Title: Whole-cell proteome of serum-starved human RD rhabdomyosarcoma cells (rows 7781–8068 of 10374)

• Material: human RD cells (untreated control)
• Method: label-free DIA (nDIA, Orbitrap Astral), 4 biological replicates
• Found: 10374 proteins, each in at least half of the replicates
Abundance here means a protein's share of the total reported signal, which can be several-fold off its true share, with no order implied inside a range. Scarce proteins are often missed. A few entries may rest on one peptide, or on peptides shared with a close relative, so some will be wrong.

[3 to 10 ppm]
• ABCG8 – ATP-binding cassette sub-family G member 8 [Q9H221]
• ABHD4 – (Lyso)-N-acylphosphatidylethanolamine lipase [Q8TB40]
• ADAP1 – Arf-GAP with dual PH domain-containing protein 1 [O75689]
• ADARB1 – Double-stranded RNA-specific editase 1 [P78563]
• ADD2 – Beta-adducin [P35612]
• AFF1 – AF4/FMR2 family member 1 [P51825]
• AJUBA – LIM domain-containing protein ajuba [Q96IF1]
• ALG13 – UDP-N-acetylglucosamine transferase subunit ALG13 [Q9NP73]
• AMOTL2 – Angiomotin-like protein 2 [Q9Y2J4]
• ANKRD27 – Ankyrin repeat domain-containing protein 27 [Q96NW4]
• ANKRD40CL – Putative ANKRD40 C-terminal-like protein [Q53H64]
• AP4E1 – AP-4 complex subunit epsilon-1 [Q9UPM8]
• ARHGAP21 – Rho GTPase-activating protein 21 [Q5T5U3]
• ARID4A – AT-rich interactive domain-containing protein 4A [P29374]
• ATP5IF1 – ATPase inhibitor, mitochondrial [Q9UII2]
• BDP1 – Transcription factor TFIIIB component B'' homolog [A6H8Y1]
• BMPR2 – Bone morphogenetic protein receptor type-2 [Q13873]
• BRSK2 – Serine/threonine-protein kinase BRSK2 [Q8IWQ3]
• C18orf32 – UPF0729 protein C18orf32 [Q8TCD1]
• C2CD4C – C2 calcium-dependent domain-containing protein 4C [Q8TF44]
• C6orf120 – UPF0669 protein C6orf120 [Q7Z4R8]
• C9orf72 – Guanine nucleotide exchange factor C9orf72 [Q96LT7]
• CASQ2 – Calsequestrin-2 [O14958]
• CCDC141 – Coiled-coil domain-containing protein 141 [Q6ZP82]
• CCDC167 – Coiled-coil domain-containing protein 167 [Q9P0B6]
• CCDC8 – Coiled-coil domain-containing protein 8 [Q9H0W5]
• CCPG1 – Cell cycle progression protein 1 [Q9ULG6]
• CDC25B – M-phase inducer phosphatase 2 [P30305]
• CDK11A – Cyclin-dependent kinase 11A [Q9UQ88]
• CEBPD – CCAAT/enhancer-binding protein delta [P49716]
• CENPK – Centromere protein K [Q9BS16]
• CENPP – Centromere protein P [Q6IPU0]
• CEP72 – Centrosomal protein of 72 kDa [Q9P209]
• CGNL1 – Cingulin-like protein 1 [Q0VF96]
• CLK1 – Dual specificity protein kinase CLK1 [P49759]
• CLN3 – Battenin [Q13286]
• CLSTN1 – Calsyntenin-1 [O94985]
• CNST – Consortin [Q6PJW8]
• CNTNAP3 – Contactin-associated protein-like 3 [Q9BZ76]
• COBLL1 – Cordon-bleu protein-like 1 [Q53SF7]
• COL2A1 – Collagen alpha-1(II) chain [P02458]
• COQ10B – Coenzyme Q-binding protein COQ10 homolog B, mitochondrial [Q9H8M1]
• CPTP – Ceramide-1-phosphate transfer protein [Q5TA50]
• CRY2 – Cryptochrome-2 [Q49AN0]
• CRYAB – Alpha-crystallin B chain [P02511]
• CSNK1G2 – Casein kinase I isoform gamma-2 [P78368]
• CSTPP1 – Centriolar satellite-associated tubulin polyglutamylase complex regulator 1 [Q9H6J7]
• CYP27A1 – Sterol 26-hydroxylase, mitochondrial [Q02318]
• CYREN – Cell cycle regulator of non-homologous end joining [Q9BWK5]
• DCAF11 – DDB1- and CUL4-associated factor 11 [Q8TEB1]
• DCAF5 – DDB1- and CUL4-associated factor 5 [Q96JK2]
• DDX12P – Putative ATP-dependent DNA helicase DDX12 [Q92771]
• DENND6A – Protein DENND6A [Q8IWF6]
• DEPDC7 – DEP domain-containing protein 7 [Q96QD5]
• DNAJC18 – DnaJ homolog subfamily C member 18 [Q9H819]
• DNASE1L1 – Deoxyribonuclease-1-like 1 [P49184]
• DOT1L – Histone-lysine N-methyltransferase, H3 lysine-79 specific [Q8TEK3]
• DSE – Dermatan-sulfate epimerase [Q9UL01]
• DTL – Denticleless protein homolog [Q9NZJ0]
• DTNB – Dystrobrevin beta [O60941]
• DXO – Decapping and exoribonuclease protein [O77932]
• DYNC1I1 – Cytoplasmic dynein 1 intermediate chain 1 [O14576]
• EIF4EBP2 – Eukaryotic translation initiation factor 4E-binding protein 2 [Q13542]
• ELAC1 – Zinc phosphodiesterase ELAC protein 1 [Q9H777]
• ELOVL4 – Very long chain fatty acid elongase 4 [Q9GZR5]
• ENC1 – Ectoderm-neural cortex protein 1 [O14682]
• ENTPD4 – Ectonucleoside triphosphate diphosphohydrolase 4 [Q9Y227]
• ENTR1 – Endosome-associated-trafficking regulator 1 [Q96C92]
• EPHX4 – Epoxide hydrolase 4 [Q8IUS5]
• ESCO2 – N-acetyltransferase ESCO2 [Q56NI9]
• EVA1B – Protein eva-1 homolog B [Q9NVM1]
• F13A1 – Coagulation factor XIII A chain [P00488]
• FAAP100 – Fanconi anemia core complex-associated protein 100 [Q0VG06]
• FAM110A – Protein FAM110A [Q9BQ89]
• FAM118A – Protein FAM118A [Q9NWS6]
• FAM174A – Membrane protein FAM174A [Q8TBP5]
• FAM53C – Protein FAM53C [Q9NYF3]
• FANCA – Fanconi anemia group A protein [O15360]
• FANCG – Fanconi anemia group G protein [O15287]
• FBN2 – Fibrillin-2 [P35556]
• FBXL15 – F-box/LRR-repeat protein 15 [Q9H469]
• FBXO45 – F-box/SPRY domain-containing protein 1 [P0C2W1]
• FDX2 – Ferredoxin-2, mitochondrial [Q6P4F2]
• FEM1B – Protein fem-1 homolog B [Q9UK73]
• FGFR3 – Fibroblast growth factor receptor 3 [P22607]
• FIZ1 – Flt3-interacting zinc finger protein 1 [Q96SL8]
• FLRT3 – Leucine-rich repeat transmembrane protein FLRT3 [Q9NZU0]
• FMN1 – Formin-1 [Q68DA7]
• FOSL2 – Fos-related antigen 2 [P15408]
• FOXN3 – Forkhead box protein N3 [O00409]
• FOXO3B – Forkhead box protein O3B [A0A2Z4LIS9]
• GALNT11 – Polypeptide N-acetylgalactosaminyltransferase 11 [Q8NCW6]
• GASK1B – Golgi-associated kinase 1B [Q6UWH4]
• GDPD1 – Lysophospholipase D GDPD1 [Q8N9F7]
• GNPTG – N-acetylglucosamine-1-phosphotransferase subunit gamma [Q9UJJ9]
• GPBP1L1 – Vasculin-like protein 1 [Q9HC44]
• GRAMD4 – GRAM domain-containing protein 4 [Q6IC98]
• GRPEL2 – GrpE protein homolog 2, mitochondrial [Q8TAA5]
• H2BK1 – Histone H2B type 2-K1 [A0A2R8Y619]
• HERC6 – Probable E3 ubiquitin-protein ligase HERC6 [Q8IVU3]
• HGSNAT – Heparan-alpha-glucosaminide N-acetyltransferase [Q68CP4]
• HIGD2A – HIG1 domain family member 2A, mitochondrial [Q9BW72]
• HMGCR – 3-hydroxy-3-methylglutaryl-coenzyme A reductase [P04035]
• HMGXB4 – HMG domain-containing protein 4 [Q9UGU5]
• HOXB7 – Homeobox protein Hox-B7 [P09629]
• HOXC11 – Homeobox protein Hox-C11 [O43248]
• HS6ST1 – Heparan-sulfate 6-O-sulfotransferase 1 [O60243]
• HSP90AA4P – Putative heat shock protein HSP 90-alpha A4 [Q58FG1]
• ICE1 – Little elongation complex subunit 1 [Q9Y2F5]
• ICOSLG – ICOS ligand [O75144]
• IDO1 – Indoleamine 2,3-dioxygenase 1 [P14902]
• IFNGR1 – Interferon gamma receptor 1 [P15260]
• IFT20 – Intraflagellar transport protein 20 homolog [Q8IY31]
• IFT88 – Intraflagellar transport protein 88 homolog [Q13099]
• IRAK3 – Interleukin-1 receptor-associated kinase 3 [Q9Y616]
• ITPKB – Inositol-trisphosphate 3-kinase B [P27987]
• JADE3 – Protein Jade-3 [Q92613]
• KAZN – Kazrin [Q674X7]
• KCNMA1 – Calcium-activated potassium channel subunit alpha-1 [Q12791]
• KCNN1 – Small conductance calcium-activated potassium channel protein 1 [Q92952]
• KCTD16 – BTB/POZ domain-containing protein KCTD16 [Q68DU8]
• KIAA1549 – UPF0606 protein KIAA1549 [Q9HCM3]
• KLF3 – Krueppel-like factor 3 [P57682]
• KLHDC10 – Kelch domain-containing protein 10 [Q6PID8]
• KLHL12 – Kelch-like protein 12 [Q53G59]
• KLHL36 – Kelch-like protein 36 [Q8N4N3]
• LMBRD1 – Lysosomal cobalamin transport escort protein LMBD1 [Q9NUN5]
• LPIN2 – Phosphatidate phosphatase LPIN2 [Q92539]
• LRIG1 – Leucine-rich repeats and immunoglobulin-like domains protein 1 [Q96JA1]
• LTBP1 – Latent-transforming growth factor beta-binding protein 1 [Q14766]
• MAML1 – Mastermind-like protein 1 [Q92585]
• MAML2 – Mastermind-like protein 2 [Q8IZL2]
• MANEA – Glycoprotein endo-alpha-1,2-mannosidase [Q5SRI9]
• MAP3K5 – Mitogen-activated protein kinase kinase kinase 5 [Q99683]
• MAPKAPK5 – MAP kinase-activated protein kinase 5 [Q8IW41]
• MCOLN1 – Mucolipin-1 [Q9GZU1]
• MCTS2 – Malignant T-cell-amplified sequence 2 [A0A3B3IRV3]
• MED21 – Mediator of RNA polymerase II transcription subunit 21 [Q13503]
• MED26 – Mediator of RNA polymerase II transcription subunit 26 [O95402]
• MEGF8 – Multiple epidermal growth factor-like domains protein 8 [Q7Z7M0]
• METTL15P1 – Putative methyltransferase-like protein 15P1 [P0C7V9]
• MEX3B – RNA-binding protein MEX3B [Q6ZN04]
• MEX3C – RNA-binding E3 ubiquitin-protein ligase MEX3C [Q5U5Q3]
• MFHAS1 – Malignant fibrous histiocytoma-amplified sequence 1 [Q9Y4C4]
• MGAT5 – Alpha-1,6-mannosylglycoprotein 6-beta-N-acetylglucosaminyltransferase A [Q09328]
• MIB2 – E3 ubiquitin-protein ligase MIB2 [Q96AX9]
• MIER2 – Mesoderm induction early response protein 2 [Q8N344]
• MIS18BP1 – Mis18-binding protein 1 [Q6P0N0]
• MPLKIP – M-phase-specific PLK1-interacting protein [Q8TAP9]
• MRS2 – Magnesium transporter MRS2 homolog, mitochondrial [Q9HD23]
• MTARC2 – Mitochondrial amidoxime reducing component 2 [Q969Z3]
• MTIF3 – Translation initiation factor IF-3, mitochondrial [Q9H2K0]
• MYOZ2 – Myozenin-2 [Q9NPC6]
• MYSM1 – Deubiquitinase MYSM1 [Q5VVJ2]
• NABP1 – SOSS complex subunit B2 [Q96AH0]
• NABP2 – SOSS complex subunit B1 [Q9BQ15]
• NCR3LG1 – Natural cytotoxicity triggering receptor 3 ligand 1 [Q68D85]
• NEIL2 – Endonuclease 8-like 2 [Q969S2]
• NEK4 – Serine/threonine-protein kinase Nek4 [P51957]
• NKAPD1 – Uncharacterized protein NKAPD1 [Q6ZUT1]
• NKX2-5 – Homeobox protein Nkx-2.5 [P52952]
• NPY – Pro-neuropeptide Y [P01303]
• NR1H2 – Oxysterols receptor LXR-beta [P55055]
• OBSCN – Obscurin [Q5VST9]
• PABIR1 – PPP2R1A-PPP2R2A-interacting phosphatase regulator 1 [Q96E09]
• PALM3 – Paralemmin-3 [A6NDB9]
• PAN2 – PAN2-PAN3 deadenylation complex catalytic subunit PAN2 [Q504Q3]
• PAX7 – Paired box protein Pax-7 [P23759]
• PCBP3 – Poly(rC)-binding protein 3 [P57721]
• PCDHB14 – Protocadherin beta-14 [Q9Y5E9]
• PEX10 – Peroxisome biogenesis factor 10 [O60683]
• PGGHG – Protein-glucosylgalactosylhydroxylysine glucosidase [Q32M88]
• PHETA1 – Sesquipedalian-1 [Q8N4B1]
• PHLPP1 – PH domain leucine-rich repeat-containing protein phosphatase 1 [O60346]
• PKD2 – Polycystin-2 [Q13563]
• PLAAT3 – Phospholipase A and acyltransferase 3 [P53816]
• PLEKHA4 – Pleckstrin homology domain-containing family A member 4 [Q9H4M7]
• PNPLA2 – Patatin-like phospholipase domain-containing protein 2 [Q96AD5]
• POLI – DNA polymerase iota [Q9UNA4]
• POLK – DNA polymerase kappa [Q9UBT6]
• POMT1 – Protein O-mannosyl-transferase 1 [Q9Y6A1]
• POSTN – Periostin [Q15063]
• PPDPF – Pancreatic progenitor cell differentiation and proliferation factor [Q9H3Y8]
• PPP1R13B – Apoptosis-stimulating of p53 protein 1 [Q96KQ4]
• PRAG1 – Inactive tyrosine-protein kinase PRAG1 [Q86YV5]
• PROSER1 – Proline and serine-rich protein 1 [Q86XN7]
• PROSER2 – Proline and serine-rich protein 2 [Q86WR7]
• PROX1 – Prospero homeobox protein 1 [Q92786]
• PRR14L – Protein PRR14L [Q5THK1]
• PTGIS – Prostacyclin synthase [Q16647]
• PTTG1 – Securin [O95997]
• RAB20 – Ras-related protein Rab-20 [Q9NX57]
• RAB39A – Ras-related protein Rab-39A [Q14964]
• RAB40C – Ras-related protein Rab-40C [Q96S21]
• RAD9A – Cell cycle checkpoint control protein RAD9A [Q99638]
• RAPSN – 43 kDa receptor-associated protein of the synapse [Q13702]
• RASA4 – Ras GTPase-activating protein 4 [O43374]
• RC3H2 – Roquin-2 [Q9HBD1]
• RECK – Reversion-inducing cysteine-rich protein with Kazal motifs [O95980]
• REX1BD – Required for excision 1-B domain-containing protein [Q96EN9]
• RFLNB – Refilin-B [Q8N5W9]
• RHBDD3 – Rhomboid domain-containing protein 3 [Q9Y3P4]
• RIMS3 – Regulating synaptic membrane exocytosis protein 3 [Q9UJD0]
• RIT1 – GTP-binding protein Rit1 [Q92963]
• RPP21 – Ribonuclease P protein subunit p21 [Q9H633]
• RPS6KA5 – Ribosomal protein S6 kinase alpha-5 [O75582]
• RSAD2 – S-adenosylmethionine-dependent nucleotide dehydratase RSAD2 [Q8WXG1]
• RXYLT1 – Ribitol-5-phosphate xylosyltransferase 1 [Q9Y2B1]
• SARAF – Store-operated calcium entry-associated regulatory factor [Q96BY9]
• SARDH – Sarcosine dehydrogenase, mitochondrial [Q9UL12]
• SCAPER – S phase cyclin A-associated protein in the endoplasmic reticulum [Q9BY12]
• SCARF2 – Scavenger receptor class F member 2 [Q96GP6]
• SCLT1 – Sodium channel and clathrin linker 1 [Q96NL6]
• SDHAF3 – Succinate dehydrogenase assembly factor 3, mitochondrial [Q9NRP4]
• SDK2 – Protein sidekick-2 [Q58EX2]
• SEMA4B – Semaphorin-4B [Q9NPR2]
• SENP6 – Sentrin-specific protease 6 [Q9GZR1]
• SENP7 – Sentrin-specific protease 7 [Q9BQF6]
• SERAC1 – Protein SERAC1 [Q96JX3]
• SERGEF – Secretion-regulating guanine nucleotide exchange factor [Q9UGK8]
• SH2D3C – SH2 domain-containing protein 3C [Q8N5H7]
• SH3RF1 – E3 ubiquitin-protein ligase SH3RF1 [Q7Z6J0]
• SHISA2 – Protein shisa-2 homolog [Q6UWI4]
• SLC18B1 – MFS-type transporter SLC18B1 [Q6NT16]
• SLC23A2 – Solute carrier family 23 member 2 [Q9UGH3]
• SLC25A16 – Solute carrier family 25 member 16 [P16260]
• SLC35B3 – Adenosine 3'-phospho 5'-phosphosulfate transporter 2 [Q9H1N7]
• SLC35D1 – Nucleotide sugar transporter SLC35D1 [Q9NTN3]
• SLC38A7 – Sodium-coupled neutral amino acid transporter 7 [Q9NVC3]
• SLC9A7 – Sodium/hydrogen exchanger 7 [Q96T83]
• SLF2 – SMC5-SMC6 complex localization factor protein 2 [Q8IX21]
• SMYD1 – Histone-lysine N-methyltransferase SMYD1 [Q8NB12]
• SNAPC1 – snRNA-activating protein complex subunit 1 [Q16533]
• SNAPC4 – snRNA-activating protein complex subunit 4 [Q5SXM2]
• SNRK – SNF-related serine/threonine-protein kinase [Q9NRH2]
• SOX8 – Transcription factor SOX-8 [P57073]
• SOX9 – Transcription factor SOX-9 [P48436]
• SPATA33 – Spermatogenesis-associated protein 33 [Q96N06]
• SREBF2 – Sterol regulatory element-binding protein 2 [Q12772]
• SREK1IP1 – Protein SREK1IP1 [Q8N9Q2]
• SRPX – Sushi repeat-containing protein SRPX [P78539]
• ST3GAL5 – Lactosylceramide alpha-2,3-sialyltransferase [Q9UNP4]
• ST7L – Suppressor of tumorigenicity 7 protein-like [Q8TDW4]
• STEAP4 – Metalloreductase STEAP4 [Q687X5]
• STK11 – Serine/threonine-protein kinase STK11 [Q15831]
• STS – Steryl-sulfatase [P08842]
• SUSD5 – Sushi domain-containing protein 5 [O60279]
• TAF1B – TATA box-binding protein-associated factor RNA polymerase I subunit B [Q53T94]
• TBX1 – T-box transcription factor TBX1 [O43435]
• TCEANC2 – Transcription elongation factor A N-terminal and central domain-containing protein 2 [Q96MN5]
• TEX44 – Testis-expressed protein 44 [Q53QW1]
• TGFBR2 – TGF-beta receptor type-2 [P37173]
• TGIF2 – Homeobox protein TGIF2 [Q9GZN2]
• THEMIS2 – Protein THEMIS2 [Q5TEJ8]
• TIAM1 – Rho guanine nucleotide exchange factor TIAM1 [Q13009]
• TLCD3A – TLC domain-containing protein 3A [Q8TBR7]
• TLL2 – Tolloid-like protein 2 [Q9Y6L7]
• TMEM18 – Transmembrane protein 18 [Q96B42]
• TMEM222 – Transmembrane protein 222 [Q9H0R3]
• TMEM254 – Transmembrane protein 254 [Q8TBM7]
• TMEM267 – Transmembrane protein 267 [Q0VDI3]
• TMEM38A – Trimeric intracellular cation channel type A [Q9H6F2]
• TNFRSF12A – Tumor necrosis factor receptor superfamily member 12A [Q9NP84]
• TNKS – Poly [ADP-ribose] polymerase tankyrase-1 [O95271]
• TRABD2A – Metalloprotease TIKI1 [Q86V40]
• TRAF7 – E3 ubiquitin-protein ligase TRAF7 [Q6Q0C0]
• TRIM36 – E3 ubiquitin-protein ligase TRIM36 [Q9NQ86]
• TRIM59 – Tripartite motif-containing protein 59 [Q8IWR1]
• TRIM62 – E3 ubiquitin-protein ligase TRIM62 [Q9BVG3]
• TTLL4 – Tubulin monoglutamylase TTLL4 [Q14679]
• TUBE1 – Tubulin epsilon chain [Q9UJT0]
• ULK1 – Serine/threonine-protein kinase ULK1 [O75385]
• USP21 – Ubiquitin carboxyl-terminal hydrolase 21 [Q9UK80]
• USP38 – Ubiquitin carboxyl-terminal hydrolase 38 [Q8NB14]
• VASH2 – Tubulinyl-Tyr carboxypeptidase 2 [Q86V25]
• WDFY2 – WD repeat and FYVE domain-containing protein 2 [Q96P53]
• ZBED6 – Zinc finger BED domain-containing protein 6 [P86452]
• ZDHHC6 – Palmitoyltransferase ZDHHC6 [Q9H6R6]
• ZIC1 – Zinc finger protein ZIC 1 [Q15915]
• ZKSCAN8 – Zinc finger protein with KRAB and SCAN domains 8 [Q15776]
• ZNF136 – Zinc finger protein 136 [P52737]
• ZNF330 – Zinc finger protein 330 [Q9Y3S2]
• ZNF48 – Zinc finger protein 48 [Q96MX3]
• ZNF646 – Zinc finger protein 646 [O15015]
• ZNF649 – Zinc finger protein 649 [Q9BS31]
• ZNF813 – Zinc finger protein 813 [Q6ZN06]
• ZNF827 – Zinc finger protein 827 [Q17R98]
• ZSCAN26 – Zinc finger and SCAN domain-containing protein 26 [Q16670]